== Dmel\CG4962 – GEO07736p1, Drosophila melanogaster [Q9VV21] ==

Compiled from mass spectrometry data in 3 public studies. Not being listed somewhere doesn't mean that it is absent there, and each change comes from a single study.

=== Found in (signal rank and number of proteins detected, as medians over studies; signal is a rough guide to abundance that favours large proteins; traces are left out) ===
- head [#1000 of 5300 (1 study)]

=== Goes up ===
- salm knockdown vs wild type [indirect flight muscles of adult Drosophila melanogaster]: 2.2x (n=2)
- POLγ exonuclease-deficient mtDNA mutator vs tamas wild-type control [whole third instar Drosophila melanogaster larvae]: 2.8x (n=4)

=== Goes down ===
- heterozygous dilp1 mutation vs mtDNA mutator alone [whole third instar Drosophila melanogaster larvae]: 2x (n=4)

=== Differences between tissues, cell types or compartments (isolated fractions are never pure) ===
- jump muscle vs flight muscle [Drosophila melanogaster]: 5.4x higher (n=2)